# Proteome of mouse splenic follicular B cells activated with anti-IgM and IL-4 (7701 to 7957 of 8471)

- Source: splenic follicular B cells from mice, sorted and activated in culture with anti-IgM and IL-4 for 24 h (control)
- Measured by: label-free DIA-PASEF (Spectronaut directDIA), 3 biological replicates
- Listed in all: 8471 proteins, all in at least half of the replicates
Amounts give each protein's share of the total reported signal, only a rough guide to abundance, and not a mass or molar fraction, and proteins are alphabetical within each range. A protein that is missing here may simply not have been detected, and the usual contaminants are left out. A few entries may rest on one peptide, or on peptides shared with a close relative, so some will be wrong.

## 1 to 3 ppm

| Gene | Accession | Protein name |
| --- | --- | --- |
| Acer3 | Q9D099 | Alkaline ceramidase 3 |
| Arf2 | Q8BSL7 | ADP-ribosylation factor 2 |
| Arhgap11a | Q80Y19 | Rho GTPase-activating protein 11A |
| Armcx2 | Q6A058 | Armadillo repeat-containing X-linked protein 2 |
| Asb7 | Q91ZU0 | Ankyrin repeat and SOCS box protein 7 |
| Atxn7 | Q8R4I1 | Ataxin-7 |
| Bbs9 | Q811G0 | Protein PTHB1 |
| Bet1 | O35623 | BET1 homolog |
| Bspry | Q80YW5 | B box and SPRY domain-containing protein |
| Btbd10 | Q80X66 | BTB/POZ domain-containing protein 10 |
| Ca13 | Q9D6N1 | Carbonic anhydrase 13 |
| Ccdc85b | Q6PDY0 | Coiled-coil domain-containing protein 85B |
| Cdkn2d | Q60773 | Cyclin-dependent kinase 4 inhibitor D |
| Cenpb | P27790 | Major centromere autoantigen B |
| Cep83 | Q9D5R3 | Centrosomal protein of 83 kDa |
| Cfb | P04186 | Complement factor B |
| Cited2 | O35740 | Cbp/p300-interacting transactivator 2 |
| Col18a1 | P39061 | Collagen alpha-1(XVIII) chain |
| Cox11 | Q6P8I6 | Cytochrome c oxidase assembly protein COX11, mitochondrial |
| Cox16 | Q9CR63 | Cytochrome c oxidase assembly protein COX16 homolog, mitochondrial |
| Ctse | P70269 | Cathepsin E |
| Cxcr4 | P70658 | C-X-C chemokine receptor type 4 |
| Dcun1d4 | Q8CCA0 | DCN1-like protein 4 |
| Def8 | Q99J78 | Differentially expressed in FDCP 8 |
| Dtwd1 | Q9D8U7 | tRNA-uridine aminocarboxypropyltransferase 1 |
| Dusp10 | Q9ESS0 | Dual specificity protein phosphatase 10 |
| E2f2 | P56931 | Transcription factor E2F2 |
| Epha2 | Q03145 | Ephrin type-A receptor 2 |
| Ercc8 | Q8CFD5 | DNA excision repair protein ERCC-8 |
| Etfbkmt | Q80ZM3 | Electron transfer flavoprotein beta subunit lysine methyltransferase |
| Fem1c | Q8CEF1 | Protein fem-1 homolog C |
| Fes | P16879 | Tyrosine-protein kinase Fes/Fps |
| Foxred2 | Q3USW5 | FAD-dependent oxidoreductase domain-containing protein 2 |
| Frmd6 | Q8C0V9 | FERM domain-containing protein 6 |
| Gdf11 | Q9Z1W4 | Growth/differentiation factor 11 |
| Gna12 | P27600 | Guanine nucleotide-binding protein subunit alpha-12 |
| Gpr155 | A2AWR3 | Lysosomal cholesterol signaling protein |
| Habp4 | Q9JKS5 | Intracellular hyaluronan-binding protein 4 |
| Haghl | Q9DB32 | Hydroxyacylglutathione hydrolase-like protein |
| Hemgn | Q9ERZ0 | Hemogen |
| Hexd | Q3U4H6 | Hexosaminidase D |
| Hipk2 | Q9QZR5 | Homeodomain-interacting protein kinase 2 |
| Hmgn3 | Q9DCB1 | High mobility group nucleosome-binding domain-containing protein 3 |
| Ier5 | O89113 | Immediate early response gene 5 protein |
| Il6st | Q00560 | Interleukin-6 receptor subunit beta |
| Inpp5e | Q9JII1 | Phosphatidylinositol polyphosphate 5-phosphatase type IV |
| Jmjd8 | Q3TA59 | JmjC domain-containing protein 8 |
| Kctd5 | Q8VC57 | BTB/POZ domain-containing protein KCTD5 |
| Kif23 | E9Q5G3 | Kinesin-like protein KIF23 |
| Klf12 | O35738 | Krueppel-like factor 12 |
| Lto1 | Q8CH62 | Protein LTO1 homolog |
| Lysmd2 | Q9D7V2 | LysM and putative peptidoglycan-binding domain-containing protein 2 |
| Maged2 | Q3TFU3 | Q3MAGE domain-containing protein |
| Mdm4 | O35618 | Protein Mdm4 |
| Mex3d | Q3UE17 | RNA-binding protein MEX3D |
| Miip | A2A7Y5 | Migration and invasion-inhibitory protein |
| Mis12 | Q9CY25 | Protein MIS12 homolog |
| Mplkip | Q9D011 | M-phase-specific PLK1-interacting protein |
| Mt2 | P02798 | Metallothionein-2 |
| Mtx3 | D3YTP3 | D3Metaxin |
| Nfix | P70257 | Nuclear factor 1 X-type |
| Nlrc3 | Q5DU56 | Protein NLRC3 |
| Nsl1 | Q8K305 | Kinetochore-associated protein NSL1 homolog |
| Parp16 | Q7TMM8 | Protein mono-ADP-ribosyltransferase PARP16 |
| Pigm | Q8C2R7 | GPI alpha-1,4-mannosyltransferase I, catalytic subunit |
| Pik3ip1 | Q7TMJ8 | Phosphoinositide-3-kinase-interacting protein 1 |
| Ppef2 | O35385 | Serine/threonine-protein phosphatase with EF-hands 2 |
| Ppp1r15b | Q8BFW3 | Protein phosphatase 1 regulatory subunit 15B |
| Primpol | Q6P1E7 | DNA-directed primase/polymerase protein |
| Prxl2c | Q9D1A0 | Peroxiredoxin-like 2C |
| Ptprs | B0V2N1 | Receptor-type tyrosine-protein phosphatase S |
| Q9D2X8 | Q9D2X8 | Uncharacterized protein C8orf76 homolog |
| Rab39b | Q8BHC1 | Ras-related protein Rab-39B |
| Rad51ap1 | Q8C551 | RAD51-associated protein 1 |
| Rbm4b | Q8VE92 | RNA-binding protein 4B |
| Rnf11 | Q9QYK7 | RING finger protein 11 |
| S1pr3 | Q9Z0U9 | Sphingosine 1-phosphate receptor 3 |
| S1pr4 | Q9Z0L1 | Sphingosine 1-phosphate receptor 4 |
| Sema7a | Q9QUR8 | Semaphorin-7A |
| Sft2d3 | Q9CSV6 | Vesicle transport protein SFT2C |
| Sh3bp5 | Q9Z131 | SH3 domain-binding protein 5 |
| Ski | Q60698 | Ski oncogene |
| Slbp | P97440 | Histone RNA hairpin-binding protein |
| Slc15a3 | Q8BPX9 | Solute carrier family 15 member 3 |
| Slc35f2 | Q7TML3 | Solute carrier family 35 member F2 |
| Slc38a9 | Q8BGD6 | Neutral amino acid transporter 9 |
| Smad5 | P97454 | Mothers against decapentaplegic homolog 5 |
| Sqor | Q9R112 | Sulfide:quinone oxidoreductase, mitochondrial |
| Tcf19 | Q99KJ5 | Transcription factor 19-like protein |
| Tchp | Q3TVW5 | Trichoplein keratin filament-binding protein |
| Tm2d2 | Q8R0I4 | TM2 domain-containing protein 2 |
| Trmt2b | Q8BQJ6 | tRNA (uracil-5-)-methyltransferase homolog B |
| Tsc22d3 | Q9Z2S7 | TSC22 domain family protein 3 |
| Ttc3 | O88196 | E3 ubiquitin-protein ligase TTC3 |
| Ttc32 | Q9DAC7 | Tetratricopeptide repeat protein 32 |
| Usp21 | Q9QZL6 | Ubiquitin carboxyl-terminal hydrolase 21 |
| Wdr19 | Q3UGF1 | WD repeat-containing protein 19 |
| Wfs1 | P56695 | Wolframin |
| Zmat3 | O54836 | Zinc finger matrin-type protein 3 |
| Znf146 | Q8BQN6 | Zinc finger protein OZF |
| Znf316 | Q6PGE4 | Zinc finger protein 316 |
| Znf394 | Q9Z1D9 | Zinc finger protein 394 |

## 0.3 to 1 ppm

| Gene | Accession | Description |
| --- | --- | --- |
| Abhd5 | Q9DBL9 | 1-acylglycerol-3-phosphate O-acyltransferase ABHD5 |
| Acap3 | A2ADA6 | A2Arf-GAP with coiled-coil, ANK repeat and PH domain-containing protein |
| Adck2 | Q6NSR3 | Uncharacterized aarF domain-containing protein kinase 2 |
| Akap7 | Q7TN79 | A-kinase anchor protein 7 isoform gamma |
| Alkbh2 | Q6P6J4 | DNA oxidative demethylase ALKBH2 |
| Ap1ar | E9PYF7 | AP1AR |
| Apobec1 | P51908 | C->U-editing enzyme APOBEC-1 |
| Ark2n | Q8BH50 | Protein ARK2N |
| Arl15 | Q8BGR6 | ADP-ribosylation factor-like protein 15 |
| Arln | Q99M08 | Sarcoplasmic/endoplasmic reticulum calcium ATPase regulator ARLN |
| Arr3 | Q9EQP6 | Arrestin-C |
| Atg4c | Q811C2 | Cysteine protease ATG4C |
| Atg4d | Q8BGV9 | Cysteine protease ATG4D |
| B3gntl1 | Q3U129 | Queuosine-tRNA galactosyltransferase |
| B4galt3 | Q91YY2 | Beta-1,4-galactosyltransferase 3 |
| Bag2 | Q91YN9 | BAG family molecular chaperone regulator 2 |
| Bak1 | O08734 | Bcl-2 homologous antagonist/killer |
| Bbc3 | Q99ML1 | Bcl-2-binding component 3 |
| Bod1 | Q5SQY2 | Biorientation of chromosomes in cell division protein 1 |
| Brca1 | P48754 | Breast cancer type 1 susceptibility protein homolog |
| Btnl1 | Q7TST0 | Butyrophilin-like protein 1 |
| Ccdc186 | Q8C9S4 | Coiled-coil domain-containing protein 186 |
| Ccdc88a | Q5SNZ0 | Girdin |
| Ccdc91 | Q9D8L5 | Coiled-coil domain-containing protein 91 |
| Cd3e | P22646 | T-cell surface glycoprotein CD3 epsilon chain |
| Cd68 | P31996 | Macrosialin |
| Cdca3 | Q99M54 | Cell division cycle-associated protein 3 |
| Cenps | Q9D084 | Centromere protein S |
| Cks2 | P56390 | Cyclin-dependent kinases regulatory subunit 2 |
| Cmtm7 | Q9ESD6 | CKLF-like MARVEL transmembrane domain-containing protein 7 |
| Cnep1r1 | Q3UJ81 | Nuclear envelope phosphatase-regulatory subunit 1 |
| Cox18 | Q8VC74 | Cytochrome c oxidase assembly protein COX18, mitochondrial |
| Cpn1 | Q9JJN5 | Carboxypeptidase N catalytic chain |
| Csf1 | P07141 | Macrophage colony-stimulating factor 1 |
| Csrnp1 | P59054 | Cysteine/serine-rich nuclear protein 1 |
| Ctdsp2 | Q8BX07 | Carboxy-terminal domain RNA polymerase II polypeptide A small phosphatase 2 |
| Daam1 | Q8BPM0 | Disheveled-associated activator of morphogenesis 1 |
| Dhdds | Q99KU1 | Dehydrodolichyl diphosphate synthase complex subunit Dhdds |
| Dipk2a | Q3USZ8 | Divergent protein kinase domain 2A |
| Dnlz | Q9D113 | DNL-type zinc finger protein |
| Dok2 | O70469 | Docking protein 2 |
| Dtnb | O70585 | Dystrobrevin beta |
| Efnb1 | P52795 | Ephrin-B1 |
| Elk1 | P41969 | ETS domain-containing protein Elk-1 |
| Ell3 | Q80VR2 | RNA polymerase II elongation factor ELL3 |
| F13b | Q07968 | Coagulation factor XIII B chain |
| Fam114a1 | Q9D281 | Protein Noxp20 |
| Fancd2 | Q80V62 | Fanconi anemia group D2 protein homolog |
| Fez2 | Q6TYB5 | Fasciculation and elongation protein zeta-2 |
| Fitm2 | P59266 | Acyl-coenzyme A diphosphatase FITM2 |
| Fuom | Q8R2K1 | Fucose mutarotase |
| Gng10 | Q9CXP8 | Guanine nucleotide-binding protein G(I)/G(S)/G(O) subunit gamma-10 |
| Golim4 | Q8BXA1 | Golgi integral membrane protein 4 |
| Gpbp1l1 | Q6NZP2 | Vasculin-like protein 1 |
| Gpr174 | Q3U507 | Probable G-protein coupled receptor 174 |
| Gpr65 | Q61038 | G-protein coupled receptor 65 |
| Homer3 | Q99JP6 | Homer protein homolog 3 |
| Hsh2d | Q6VYH9 | Hematopoietic SH2 domain-containing protein |
| Hspa12a | Q8K0U4 | Heat shock 70 kDa protein 12A |
| Ifngr1 | P15261 | Interferon gamma receptor 1 |
| Ift25 | Q9D6H2 | Intraflagellar transport protein 25 homolog |
| Invs | O89019 | Inversin |
| Itgam | P05555 | Integrin alpha-M |
| Kct2 | Q8K201 | Keratinocyte-associated transmembrane protein 2 |
| Klhl22 | Q99JN2 | Kelch-like protein 22 |
| Klhl26 | Q8BGY4 | Kelch-like protein 26 |
| Lcat | P16301 | Phosphatidylcholine-sterol acyltransferase |
| Lig4 | Q8BTF7 | DNA ligase 4 |
| Lin52 | Q8CD94 | Protein lin-52 homolog |
| Lmo4 | P61969 | LIM domain transcription factor LMO4 |
| Lsm7 | Q9CQQ8 | U6 snRNA-associated Sm-like protein LSm7 |
| Lyrm1 | Q9CQB7 | LYR motif-containing protein 1 |
| Mapre3 | Q6PER3 | Microtubule-associated protein RP/EB family member 3 |
| Mblac1 | Q8BWY4 | Metallo-beta-lactamase domain-containing protein 1 |
| Mbtps2 | Q8CHX6 | Membrane-bound transcription factor site-2 protease |
| Mcoln2 | Q8K595 | Mucolipin-2 |
| Mex3c | Q05A36 | RNA-binding E3 ubiquitin-protein ligase MEX3C |
| Mfng | O09008 | Beta-1,3-N-acetylglucosaminyltransferase manic fringe |
| Mfsd14a | P70187 | Hippocampus abundant transcript 1 protein |
| Mfsd6 | Q8CBH5 | Major facilitator superfamily domain-containing protein 6 |
| Mis18a | Q9CZJ6 | Protein Mis18-alpha |
| Mmachc | Q9CZD0 | Cyanocobalamin reductase / alkylcobalamin dealkylase |
| MNCb-2990 | Q9JJ93 | Uncharacterized protein C14orf119 homolog |
| Mrnip | Q9D1F5 | MRN complex-interacting protein |
| Ms4a6c | Q99N08 | Membrane-spanning 4-domains subfamily A member 6C |
| Naprt | Q8CC86 | Nicotinate phosphoribosyltransferase |
| Narf | Q9CYQ7 | Nuclear prelamin A recognition factor |
| Nmrk1 | Q91W63 | Nicotinamide riboside kinase 1 |
| Nrip1 | Q8CBD1 | Nuclear receptor-interacting protein 1 |
| Nuak2 | Q8BZN4 | NUAK family SNF1-like kinase 2 |
| Osgepl1 | Q6PEB4 | tRNA N6-adenosine threonylcarbamoyltransferase, mitochondrial |
| Otub2 | Q9CQX0 | Ubiquitin thioesterase OTUB2 |
| P01643 | P01643 | Ig kappa chain V-V region MOPC 173 |
| P01823 | P01823 | Ig heavy chain V region 36-60 |
| P18525 | P18525 | Ig heavy chain V region 5-84 |
| Pdcd1 | Q02242 | Programmed cell death protein 1 |
| Pja2 | Q80U04 | E3 ubiquitin-protein ligase Praja-2 |
| Plk1 | Q07832 | Serine/threonine-protein kinase PLK1 |
| Prc1 | Q99K43 | Protein regulator of cytokinesis 1 |
| Prickle3 | Q80VL3 | Prickle planar cell polarity protein 3 |
| Prkab2 | Q6PAM0 | 5'-AMP-activated protein kinase subunit beta-2 |
| Pwwp2a | Q69Z61 | PWWP domain-containing protein 2A |
| Q149G0 | Q149G0 | UPF0561 protein C2orf68 homolog |
| Q3U595 | Q3U595 | Synaptic plasticity regulator PANTS |
| Q8K2W9 | Q8K2W9 | Uncharacterized protein C14orf93 homolog |
| Rabl2 | E9Q9D5 | Rab-like protein 2A |
| Rapgef5 | Q8C0Q9 | Rap guanine nucleotide exchange factor 5 |
| Rasgef1b | Q8JZL7 | Ras-GEF domain-containing family member 1B |
| Recql4 | Q75NR7 | ATP-dependent DNA helicase Q4 |
| Rit1 | P70426 | GTP-binding protein Rit1 |
| Rnf10 | Q3UIW5 | E3 ubiquitin-protein ligase RNF10 |
| Rnf166 | Q3U9F6 | E3 ubiquitin-protein ligase RNF166 |
| Rnf185 | Q91YT2 | E3 ubiquitin-protein ligase RNF185 |
| Rsc1a1 | Q9ER99 | Regulatory solute carrier protein family 1 member 1 |
| Scn7a | B1AYL1 | Sodium channel protein type 7 subunit alpha |
| Slc17a5 | Q8BN82 | Sialin |
| Slc30a4 | O35149 | Probable proton-coupled zinc antiporter SLC30A4 |
| Slc35b4 | Q8CIA5 | Nucleotide sugar transporter SLC35B4 |
| Slc43a2 | Q8CGA3 | Large neutral amino acids transporter small subunit 4 |
| Slc5a6 | Q5U4D8 | Sodium-dependent multivitamin transporter |
| Snrpn | P63163 | Small nuclear ribonucleoprotein-associated protein N |
| Srd5a3 | Q9WUP4 | Polyprenal reductase |
| Srek1ip1 | Q4V9W2 | Protein SREK1IP1 |
| Srgn | P13609 | Serglycin |
| Tada2a | Q8CHV6 | Transcriptional adapter 2-alpha |
| Taf13 | P61216 | Transcription initiation factor TFIID subunit 13 |
| Tdrkh | Q80VL1 | Tudor and KH domain-containing protein |
| Tdrp | Q8C5P7 | Testis development-related protein |
| Tlcd2 | Q8VC26 | TLC domain-containing protein 2 |
| Tmcc3 | Q8R310 | Transmembrane and coiled-coil domain protein 3 |
| Tmem104 | Q3TB48 | Transmembrane protein 104 |
| Tmem163 | Q8C996 | Transmembrane protein 163 |
| Tmem234 | Q8R1E7 | Transmembrane protein 234 |
| Tmem248 | Q3TBN1 | Transmembrane protein 248 |
| Tmem26 | Q3UP23 | Transmembrane protein 26 |
| Tmem71 | Q149F5 | Transmembrane protein 71 |
| Tnks2 | Q3UES3 | Poly [ADP-ribose] polymerase tankyrase-2 |
| Tomm7 | Q9D173 | Mitochondrial import receptor subunit TOM7 homolog |
| Trac | P01849 | T-cell receptor alpha chain constant |
| Trappc2b | Q8R3W2 | Q8R3RIKEN cDNA 0610009B22 gene |
| Trmo | Q562D6 | tRNA (adenine(37)-N6)-methyltransferase |
| Trmt13 | Q8BYH3 | tRNA:m(4)X modification enzyme TRM13 homolog |
| Ttk | P35761 | Dual specificity protein kinase TTK |
| Ube2l6 | Q9QZU9 | Ubiquitin/ISG15-conjugating enzyme E2 L6 |
| Usp54 | Q8BL06 | Ubiquitin carboxyl-terminal hydrolase 54 |
| Wdfy1 | E9Q4P1 | WD repeat and FYVE domain-containing protein 1 |
| Wwp1 | Q8BZZ3 | NEDD4-like E3 ubiquitin-protein ligase WWP1 |
| Xpa | Q64267 | DNA repair protein complementing XP-A cells homolog |
| Xrcc3 | Q9CXE6 | DNA repair protein XRCC3 |
| Yipf5 | Q9EQQ2 | Protein YIPF5 |
| Zbtb12 | Q9Z150 | Q9Zinc finger and BTB domain containing 12 |
| Zbtb4 | Q5F293 | Zinc finger and BTB domain-containing protein 4 |
| Zmynd15 | Q8C0R7 | Zinc finger MYND domain-containing protein 15 |
| Znf142 | G5E869 | Zinc finger protein 142 |
| Zscan25 | B2RX31 | B2Zinc finger and SCAN domain containing 25 |